Title: MGAL_10B062589 (Major vault protein), Mytilus galloprovincialis [A0A8B6C847]

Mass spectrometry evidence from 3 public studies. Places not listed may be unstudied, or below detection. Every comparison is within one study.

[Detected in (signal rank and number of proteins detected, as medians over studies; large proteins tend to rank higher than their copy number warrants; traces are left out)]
  gill | rank 12 of 3600 (1 study)
  oocytes | rank 32 of 2700 (1 study)
  hemocytes | rank 55 of 1100 (1 study)